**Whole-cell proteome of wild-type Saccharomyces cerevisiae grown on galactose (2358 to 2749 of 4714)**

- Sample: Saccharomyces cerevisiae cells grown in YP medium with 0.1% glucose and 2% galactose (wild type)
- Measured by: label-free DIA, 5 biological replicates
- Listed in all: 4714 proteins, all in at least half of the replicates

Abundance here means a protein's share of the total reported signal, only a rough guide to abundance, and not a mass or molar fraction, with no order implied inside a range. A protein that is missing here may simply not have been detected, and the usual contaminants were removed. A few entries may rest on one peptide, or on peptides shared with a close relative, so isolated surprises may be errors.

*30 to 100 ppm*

| gene | name |
| --- | --- |
| ACL4 | Assembly chaperone of RPL4 |
| AEP1 | ATPase expression protein 1, mitochondrial |
| AEP2 | ATPase expression protein 2, mitochondrial |
| ALG5 | Dolichyl-phosphate beta-glucosyltransferase |
| ALY2 | Arrestin-related trafficking adapter 3 |
| AOS1 | DNA damage tolerance protein RHC31 |
| APM1 | AP-1 complex subunit mu-1-I |
| APS3 | AP-3 complex subunit sigma |
| ARC15 | Actin-related protein 2/3 complex subunit 5 |
| ARF3 | ADP-ribosylation factor 3 |
| ARP8 | Actin-like protein ARP8 |
| ATG42 | Vacuolar serine-type carboxypeptidase ATG42 |
| AVT7 | Vacuolar amino acid transporter 7 |
| BEM1 | Bud emergence protein 1 |
| BEM2 | GTPase-activating protein BEM2/IPL2 |
| CHS1 | Chitin synthase 1 |
| CLP1 | mRNA cleavage and polyadenylation factor CLP1 |
| COQ3 | Ubiquinone biosynthesis O-methyltransferase, mitochondrial |
| COX12 | Cytochrome c oxidase subunit 12, mitochondrial |
| COX16 | Cytochrome c oxidase assembly protein COX16, mitochondrial |
| CPR2 | Peptidyl-prolyl cis-trans isomerase B |
| CTT1 | Catalase T |
| CYT2 | Holocytochrome-c1 synthase |
| DBF20 | Serine/threonine-protein kinase DBF20 |
| DCP1 | mRNA-decapping enzyme subunit 1 |
| DIP5 | Dicarboxylic amino acid permease |
| DPH1 | 2-(3-amino-3-carboxypropyl)histidine synthase subunit 1 |
| DUN1 | DNA damage response protein kinase DUN1 |
| DUS1 | tRNA-dihydrouridine(16/17) synthase [NAD(P)(+)] |
| ELF1 | Transcription elongation factor 1 |
| ERG25 | C-4 methylsterol oxidase ERG25 |
| ESA1 | Histone acetyltransferase ESA1 |
| FAR8 | Factor arrest protein 8 |
| FDC1 | Ferulic acid decarboxylase 1 |
| FHL1 | Pre-rRNA-processing protein FHL1 |
| GAA1 | GPI transamidase component GAA1 |
| GEA1 | ARF guanine-nucleotide exchange factor 1 |
| GLO1 | Glyoxalase I |
| GTF1 | Glutamyl-tRNA(Gln) amidotransferase subunit F, mitochondrial |
| HAL5 | Serine/threonine-protein kinase HAL5 |
| HAT1 | Histone acetyltransferase type B catalytic subunit |
| HEM4 | Uroporphyrinogen-III synthase |
| HMG2 | 3-hydroxy-3-methylglutaryl-coenzyme A reductase 2 |
| HSV2 | SVP1-like protein 2 |
| IES2 | Ino eighty subunit 2 |
| IES4 | Ino eighty subunit 4 |
| INA17 | Inner membrane assembly complex subunit 17 |
| IST1 | Vacuolar protein sorting-associated protein IST1 |
| KIN2 | Serine/threonine-protein kinase KIN2 |
| KOG1 | Target of rapamycin complex 1 subunit KOG1 |
| LDO16 | Lipid droplet organization protein LDO16 |
| LEC1 | PX domain-containing protein LEC1 |
| LGE1 | Transcriptional regulatory protein LGE1 |
| LSM5 | LSM complex subunit LSM5 |
| MAM3 | Protein MAM3 |
| MBR1 | Mitochondrial biogenesis regulation protein 1 |
| MCX1 | ATP-dependent clpX-like chaperone, mitochondrial |
| MDR1 | GTPase-activating protein GYP2 |
| MEP1 | Ammonium transporter MEP1 |
| MET16 | Phosphoadenosine phosphosulfate reductase |
| MIC19 | MICOS complex subunit MIC19 |
| MNS1 | Endoplasmic reticulum mannosyl-oligosaccharide 1,2-alpha-mannosidase |
| MON2 | Protein MON2 |
| MRPL31 | Large ribosomal subunit protein mL60 |
| MSB1 | Morphogenesis-related protein MSB1 |
| MSD1 | Aspartate--tRNA ligase, mitochondrial |
| MSH6 | DNA mismatch repair protein MSH6 |
| MSL5 | Branchpoint-bridging protein |
| MTD1 | Methylenetetrahydrofolate dehydrogenase [NAD(+)] |
| NCS2 | Cytoplasmic tRNA 2-thiolation protein 2 |
| NGG1 | SAGA complex subunit NGG1 |
| NOP8 | 60S ribosome subunit biogenesis protein NOP8 |
| NQM1 | Transaldolase NQM1 |
| NUP116 | Nucleoporin NUP116/NSP116 |
| OPY1 | Pleckstrin homology domain protein OPY1 |
| OTU2 | OTU domain-containing protein 2 |
| PHA2 | Probable prephenate dehydratase |
| PKC1 | Protein kinase C-like 1 |
| PLB2 | Lysophospholipase 2 |
| POA1 | ADP-ribose 1''-phosphate phosphatase |
| POL2 | DNA polymerase epsilon catalytic subunit A |
| POL31 | DNA polymerase delta small subunit |
| POM34 | Nucleoporin POM34 |
| PSD1 | Phosphatidylserine decarboxylase proenzyme 1, mitochondrial |
| PSR1 | Phosphatase PSR1 |
| PTK1 | Serine/threonine-protein kinase PTK1/STK1 |
| RAT1 | 5'-3' exoribonuclease 2 |
| RAX2 | Bud site selection protein RAX2 |
| REX4 | RNA exonuclease 4 |
| RGD1 | RHO GTPase-activating protein RGD1 |
| RHO2 | GTP-binding protein RHO2 |
| RIB7 | 2,5-diamino-6-ribosylamino-4(3H)-pyrimidinone 5'-phosphate reductase |
| RKM4 | Ribosomal lysine N-methyltransferase 4 |
| RPC17 | DNA-directed RNA polymerase III subunit RPC9 |
| RPC34 | DNA-directed RNA polymerase III subunit RPC6 |
| RPC37 | DNA-directed RNA polymerase III subunit RPC5 |
| RPO41 | DNA-directed RNA polymerase, mitochondrial |
| RSA3 | Ribosome assembly protein 3 |
| RTC3 | Restriction of telomere capping protein 3 |
| SAP185 | SIT4-associating protein SAP185 |
| SEC9 | Protein transport protein SEC9 |
| SHE4 | SWI5-dependent HO expression protein 4 |
| SLG1 | Protein SLG1 |
| SLM5 | Asparagine--tRNA ligase, mitochondrial |
| SMM1 | tRNA-dihydrouridine(20) synthase [NAD(P)+] |
| SNT1 | Probable DNA-binding protein SNT1 |
| SNU114 | Pre-mRNA-splicing factor SNU114 |
| SPB4 | ATP-dependent rRNA helicase SPB4 |
| SRB4 | Mediator of RNA polymerase II transcription subunit 17 |
| SSL1 | General transcription and DNA repair factor IIH subunit SSL1 |
| STE11 | Serine/threonine-protein kinase STE11 |
| STE5 | Protein STE5 |
| STR2 | Cystathionine gamma-synthase |
| STU2 | Protein STU2 |
| SUM1 | Suppressor of mar1-1 protein |
| SWA2 | Auxilin-like clathrin uncoating factor SWA2 |
| SYO1 | Synchronized import protein 1 |
| TAF4 | Transcription initiation factor TFIID subunit 4 |
| TAH18 | NADPH-dependent diflavin oxidoreductase 1 |
| TDA10 | Probable ATP-dependent kinase TDA10 |
| TFC1 | Transcription factor tau 95 kDa subunit |
| TFC7 | Transcription factor tau 55 kDa subunit |
| TKL2 | Transketolase 2 |
| TMC1 | AN1-type zinc finger protein TMC1 |
| TOS4 | Protein TOS4 |
| TPM2 | Tropomyosin-2 |
| TRA1 | SAGA complex/NuA4 acetyltransferase complex subunit TRA1 |
| TRI1 | Protein TRI1 |
| TRM7 | tRNA (cytidine(32)/guanosine(34)-2'-O)-methyltransferase |
| TVP23 | Golgi apparatus membrane protein TVP23 |
| TY2A-C | Transposon Ty2-C Gag polyprotein |
| UBC5 | Ubiquitin-conjugating enzyme E2-16 kDa |
| UFD4 | Ubiquitin fusion degradation protein 4 |
| URB1 | Nucleolar pre-ribosomal-associated protein 1 |
| VPS24 | Vacuolar protein-sorting-associated protein 24 |
| VPS45 | Vacuolar protein sorting-associated protein 45 |
| VPS53 | Vacuolar protein sorting-associated protein 53 |
| WHI3 | Protein WHI3 |
| YAK1 | Dual specificity protein kinase YAK1 |
| YBR242W | 5'-deoxynucleotidase YBR242W |
| YCL012C | UPF0357 protein YCL012C |
| YDR248C | Probable gluconokinase |
| YFR018C | Uncharacterized protein YFR018C |
| YHR045W | Putative uncharacterized protein YHR045W |
| YHR122W | MIP18 family protein YHR122W |
| YLR108C | BTB/POZ domain-containing protein YLR108C |
| YLR126C | Putative glutamine amidotransferase YLR126C |
| YML108W | Uncharacterized protein YML108W |
| YOR1 | Oligomycin resistance ATP-dependent permease YOR1 |
| YPK2 | Serine/threonine-protein kinase YPK2/YKR2 |
| YPK3 | Serine/threonine-protein kinase YPK3 |

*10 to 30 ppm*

| gene | name |
| --- | --- |
| AAT1 | Aspartate aminotransferase, mitochondrial |
| ABZ1 | Aminodeoxychorismate synthase |
| ADD37 | Alpha1-proteinase inhibitor-degradation deficient protein 37 |
| ALG1 | Chitobiosyldiphosphodolichol beta-mannosyltransferase |
| ALY1 | Arrestin-related trafficking adapter 6 |
| ARI1/YGL039W | NADPH-dependent aldehyde reductase ARI1 |
| ATG19 | Autophagy-related protein 19 |
| ATP18 | ATP synthase subunit J, mitochondrial |
| AVL9 | Late secretory pathway protein AVL9 |
| AXL2 | Axial budding pattern protein 2 |
| BNI5 | Bud neck protein 5 |
| BOI1 | BEM1-interacting protein 1 |
| BOI2 | BEM1-interacting protein 2 |
| BPH1 | Beige protein homolog 1 |
| BUL2 | Ubiquitin ligase-binding protein BUL2 |
| CAT2 | Carnitine O-acetyltransferase, mitochondrial |
| CBP2 | Cytochrome B pre-mRNA-processing protein 2 |
| CDC31 | Cell division control protein 31 |
| CDC4 | Cell division control protein 4 |
| CFT1 | Protein CFT1 |
| CFT2 | Cleavage factor two protein 2 |
| CHS3 | Chitin synthase 3 |
| COG4 | Conserved oligomeric Golgi complex subunit 4 |
| COG5 | Conserved oligomeric Golgi complex subunit 5 |
| COG6 | Conserved oligomeric Golgi complex subunit 6 |
| COQ10 | Coenzyme Q-binding protein COQ10, mitochondrial |
| COQ11 | MIOREX complex component 2 |
| CPR7 | Peptidyl-prolyl cis-trans isomerase CYP7 |
| CRG1 | Probable S-adenosylmethionine-dependent methyltransferase CRG1 |
| CTR86 | Ataxin-10 homolog |
| CUE3 | RQC trigger complex subunit CUE3 |
| CWC15 | Pre-mRNA-splicing factor CWC15 |
| DEG1 | tRNA pseudouridine(38/39) synthase |
| DFG5 | Mannan endo-1,6-alpha-mannosidase DFG5 |
| DIG1 | Down-regulator of invasive growth 1 |
| DNF2 | Phospholipid-transporting ATPase DNF2 |
| DPB2 | DNA polymerase epsilon subunit B |
| DSL1 | Protein transport protein DSL1 |
| DUF1 | DUB-associated factor 1 |
| DUO1 | DASH complex subunit DUO1 |
| ECM16 | Probable ATP-dependent RNA helicase DHR1 |
| ECM38 | Glutathione hydrolase proenzyme |
| ECM5 | Protein ECM5 |
| EPT1 | Choline/ethanolaminephosphotransferase 1 |
| ERG29 | Ergosterol biosynthesis protein 29 |
| ERJ5 | ER-localized J domain-containing protein 5 |
| FAD1 | Flavin adenine dinucleotide synthase |
| FCP1 | RNA polymerase II subunit A C-terminal domain phosphatase |
| FET4 | Low-affinity Fe(2+) transport protein |
| FLC1 | Flavin carrier protein 1 |
| FLC3 | Putative flavin carrier protein 3 |
| FMO1 | Thiol-specific monooxygenase |
| FMP27 | Protein FMP27, mitochondrial |
| FOL1 | Folic acid synthesis protein FOL1 |
| FYV6 | Protein FYV6 |
| FZF1 | Zinc finger protein FZF1 |
| GAP1 | General amino-acid permease GAP1 |
| GCV3 | Glycine cleavage system H protein, mitochondrial |
| GEP7 | Genetic interactor of prohibitin 7, mitochondrial |
| GMH1 | Protein GMH1 |
| GPA2 | Guanine nucleotide-binding protein alpha-2 subunit |
| GPM3 | Phosphoglycerate mutase 3 |
| GPN2 | GPN-loop GTPase 2 |
| GTR2 | GTP-binding protein GTR2 |
| HBT1 | Protein HBT1 |
| HDA1 | Histone deacetylase HDA1 |
| HEM14 | Protoporphyrinogen oxidase |
| HIR3 | Histone transcription regulator 3 |
| HOS3 | Histone deacetylase HOS3 |
| HPC2 | Histone promoter control protein 2 |
| HST2 | NAD-dependent protein deacetylase HST2 |
| HXT2/HXT4/HXT5/… | High-affinity glucose transporter HXT2 |
| IAH1 | Isoamyl acetate-hydrolyzing esterase |
| ICP55 | Intermediate cleaving peptidase 55 |
| IFM1 | Translation initiation factor IF-2, mitochondrial |
| IOC3 | ISWI one complex protein 3 |
| IRA1 | Inhibitory regulator protein IRA1 |
| ISA2 | Iron-sulfur assembly protein 2 |
| ITC1 | Imitation switch two complex protein 1 |
| IVY1 | Protein IVY1 |
| IXR1 | Intrastrand cross-link recognition protein |
| JIP4 | Uncharacterized protein JIP4 |
| KEI1 | Inositol phosphorylceramide synthase regulatory subunit KEI1 |
| KEX1 | Pheromone-processing carboxypeptidase KEX1 |
| KEX2 | Kexin |
| KIN28 | Serine/threonine-protein kinase KIN28 |
| KRE5 | Killer toxin-resistance protein 5 |
| KSS1 | Mitogen-activated protein kinase KSS1 |
| LAM6 | Membrane-anchored lipid-binding protein LAM6 |
| LDB19 | Protein LDB19 |
| LDH1 | Lipid droplet hydrolase 1 |
| LNP1 | Endoplasmic reticulum junction formation protein lunapark |
| LOS1 | Exportin-T |
| LOT6 | NAD(P)H-dependent FMN reductase LOT6 |
| MAD1 | Spindle assembly checkpoint component MAD1 |
| MDE1 | Methylthioribulose-1-phosphate dehydratase |
| MDL2 | ATP-dependent permease MDL2, mitochondrial |
| MHO1 | MEMO1 family protein MHO1 |
| MIT1 | Transcriptional regulator MIT1 |
| MKC7 | Aspartic proteinase MKC7 |
| MLC1 | Myosin light chain 1 |
| MLH2 | DNA mismatch repair protein MLH2 |
| MNL2 | Putative endoplasmic reticulum mannosidase MNL2 |
| MNR2 | Manganese resistance protein MNR2 |
| MPP6 | M-phase phosphoprotein 6 homolog |
| MRN1 | RNA-binding protein MRN1 |
| MRX12 | MIOREX complex component 12 |
| MSI1 | Histone-binding protein MSI1 |
| MSS4 | Phosphatidylinositol 4-phosphate 5-kinase MSS4 |
| MTF1 | Mitochondrial transcription factor 1 |
| MTR10 | mRNA transport regulator MTR10 |
| MUK1 | Protein MUK1 |
| MYO1 | Myosin-1 |
| NAT2 | Putative N-terminal acetyltransferase 2 |
| NHA1 | Na(+)/H(+) antiporter |
| NMA2 | Nicotinamide/nicotinic acid mononucleotide adenylyltransferase 2 |
| NMD5 | Nonsense-mediated mRNA decay protein 5 |
| NNK1 | Nitrogen network kinase 1 |
| NRP1 | Putative RNA-binding protein involved in heterochromatin assembly |
| NST1 | Stress response protein NST1 |
| NTA1 | Protein N-terminal amidase |
| OCA2 | Tyrosine-protein phosphatase-like protein OCA2 |
| OCA5 | Oxidant-induced cell-cycle arrest protein 5 |
| OM14 | Mitochondrial outer membrane protein OM14 |
| OPI10 | Protein OPI10 |
| OPI3 | Phosphatidyl-N-methylethanolamine N-methyltransferase |
| OTU1 | Ubiquitin thioesterase OTU1 |
| OXR1 | Oxidation resistance protein 1 |
| PCL10 | PHO85 cyclin-10 |
| PDR17 | Phosphatidylinositol transfer protein PDR17 |
| PDS5 | Sister chromatid cohesion protein PDS5 |
| PET117 | Protein PET117, mitochondrial |
| PEX14 | Peroxisomal membrane protein PEX14 |
| PEX21 | Peroxisomal protein PEX21 |
| PEX22 | Peroxisome assembly protein 22 |
| PEX3 | Peroxisomal biogenesis factor 3 |
| PEX6 | Peroxisomal ATPase PEX6 |
| PFF1 | Vacuolar membrane protease |
| PFK26 | 6-phosphofructo-2-kinase 1 |
| PHO91 | Low-affinity phosphate transporter PHO91 |
| PIN4 | RNA-binding protein PIN4 |
| PNT1 | Pentamidine resistance factor, mitochondrial |
| POL12 | DNA polymerase alpha subunit B |
| PRP31 | Pre-mRNA-processing factor 31 |
| PTC1 | Protein phosphatase 2C homolog 1 |
| RCR1 | Protein RCR1 |
| RDH54 | DNA repair and recombination protein RDH54 |
| REP2 | Partitioning protein REP2 |
| RKM1 | Ribosomal lysine N-methyltransferase 1 |
| RNA14 | mRNA 3'-end-processing protein RNA14 |
| RNY1 | Ribonuclease T2-like |
| RPC25 | DNA-directed RNA polymerase III subunit RPC8 |
| RPN14 | 26S proteasome regulatory subunit RPN14 |
| RRD1 | Serine/threonine-protein phosphatase 2A activator 1 |
| RSC1/RSC2 | Chromatin structure-remodeling complex subunit RSC1 |
| RSC2 | Chromatin structure-remodeling complex subunit RSC2 |
| RSC30 | Chromatin structure-remodeling complex protein RSC30 |
| RTC5 | Restriction of telomere capping protein 5 |
| RTT107 | Regulator of Ty1 transposition protein 107 |
| RUB1 | NEDD8-like protein RUB1 |
| SAM37 | Sorting assembly machinery 37 kDa subunit |
| SCM4 | Protein SCM4 |
| SCP1 | Transgelin |
| SCS7 | Ceramide very long chain fatty acid hydroxylase SCS7 |
| SCT1 | Glycerol-3-phosphate O-acyltransferase 1 |
| SCW11 | Probable family 17 glucosidase SCW11 |
| SDS3 | Transcriptional regulatory protein SDS3 |
| SEC12 | Guanine nucleotide-exchange factor SEC12 |
| SEC15 | Exocyst complex component SEC15 |
| SED5 | Integral membrane protein SED5 |
| SET2 | Histone-lysine N-methyltransferase, H3 lysine-36 specific |
| SET5 | Histone-lysine N-methyltransferase SET5 |
| SFB2 | SED5-binding protein 2 |
| SHO1 | High osmolarity signaling protein SHO1 |
| SIF2 | SIR4-interacting protein SIF2 |
| SIN3 | Transcriptional regulatory protein SIN3 |
| SIP5 | Protein SIP5 |
| SLH1 | RQC trigger complex helicase SLH1 |
| SLK19 | Kinetochore protein SLK19 |
| SMY1 | Kinesin-related protein SMY1 |
| SPC42 | Spindle pole body component SPC42 |
| SPL2 | Putative cyclin-dependent kinase inhibitor SPL2 |
| SSQ1 | Iron-sulfur cluster biogenesis chaperone, mitochondrial |
| STB3 | Protein STB3 |
| STU1 | Protein STU1 |
| SUR1 | Mannosyl phosphorylinositol ceramide synthase SUR1 |
| SWI4 | Regulatory protein SWI4 |
| SWI6 | Regulatory protein SWI6 |
| SWP82 | SWI/SNF global transcription activator complex subunit SWP82 |
| TCM62 | Mitochondrial chaperone TCM62 |
| TEN1 | Telomere length regulation protein TEN1 |
| TFB2 | General transcription and DNA repair factor IIH subunit TFB2 |
| TGL1 | Sterol esterase TGL1 |
| THO2 | THO complex subunit 2 |
| TIP41 | Type 2A phosphatase activator TIP41 |
| TMA17 | Translation machinery-associated protein 17 |
| TNA1 | High-affinity nicotinic acid transporter |
| TOM1 | E3 ubiquitin-protein ligase TOM1 |
| TRM13 | tRNA:m(4)X modification enzyme TRM13 |
| TRM732 | tRNA (32-2'-O)-methyltransferase regulator TRM732 |
| TRM9 | tRNA (carboxymethyluridine(34)-5-O)-methyltransferase |
| TRR2 | Thioredoxin reductase 2, mitochondrial |
| TRS120 | Trafficking protein particle complex II-specific subunit 120 |
| UBC7 | Ubiquitin-conjugating enzyme E2 7 |
| UBC9 | SUMO-conjugating enzyme UBC9 |
| UBP2 | Ubiquitin carboxyl-terminal hydrolase 2 |
| UBR1 | E3 ubiquitin-protein ligase UBR1 |
| URK1 | Uridine kinase |
| VID30 | GID complex subunit 1 |
| VPH2 | Vacuolar ATPase assembly integral membrane protein VPH2 |
| VPS75 | Vacuolar protein sorting-associated protein 75 |
| VTA1 | Vacuolar protein sorting-associated protein VTA1 |
| VTC1 | Vacuolar transporter chaperone complex subunit 1 |
| XDJ1 | DnaJ protein homolog XDJ1 |
| YAR1 | Ankyrin repeat-containing protein YAR1 |
| YAT1 | Putative mitochondrial carnitine O-acetyltransferase |
| YBL055C | Deoxyribonuclease Tat-D |
| YCH1 | CDC25-like phosphatase YCH1 |
| YCR051W | Ankyrin repeat-containing protein YCR051W |
| YDR115W | Large ribosomal subunit protein bL34m |
| YFR016C | Uncharacterized protein YFR016C |
| YGL140C | Uncharacterized membrane protein YGL140C |
| YGR117C | Uncharacterized protein YGR117C |
| YGR283C | Putative methyltransferase YGR283C |
| YHR202W | Uncharacterized protein YHR202W |
| YIF1 | Protein transport protein YIF1 |
| YIP5 | Protein YIP5 |
| YJL049W | Uncharacterized protein YJL049W |
| YJU2 | Splicing factor YJU2 |
| YKL063C | Uncharacterized protein YKL063C |
| YLR345W | Putative 6-phosphofructo-2-kinase/fructose-2,6-bisphosphatase YLR345W |
| YLR363W-A | Uncharacterized protein YLR363W-A |
| YML018C | Uncharacterized vacuolar membrane protein YML018C |
| YML119W | Uncharacterized protein YML119W |
| YMR209C | Uncharacterized protein YMR209C |
| YND1 | Golgi apyrase |
| YPP1 | Cargo-transport protein YPP1 |
| YPR011C | Uncharacterized mitochondrial carrier YPR011C |
| YRB30 | Ran-specific GTPase-activating protein 30 |
| YSC83 | UPF0744 protein YSC83 |
| YSH1 | Endoribonuclease YSH1 |